# Iapp Islet amyloid polypeptide in Mus musculus

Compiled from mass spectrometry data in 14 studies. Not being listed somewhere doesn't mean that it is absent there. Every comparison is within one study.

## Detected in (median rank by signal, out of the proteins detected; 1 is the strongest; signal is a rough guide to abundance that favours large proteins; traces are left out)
  pancreatic islets — no. 88 of 5500 (7 studies, 3 to 2000)
  pancreas — no. 1000 of 7000 (3 studies, 7 to 2500)
  pancreatic epithelial cells — no. 3000 of 5400 (1 study)

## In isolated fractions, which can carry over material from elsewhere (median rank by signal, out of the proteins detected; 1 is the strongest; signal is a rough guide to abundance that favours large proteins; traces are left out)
  pancreas, peptide fraction (molecular weight cut-off filtrate) — no. 1 of 510 (1 study)
  pancreatic islets, culture medium — no. 8 of 110 (1 study)
  pancreatic islets, crinosomes — no. 9 of 40 (1 study)
  MIN6 cells, extracellular vesicles — no. 250 of 1100 (1 study)

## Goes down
  islets of Langerhans from young adult mice | beta-cell Atg7 knockout vs littermate control | 1.5× (n=3)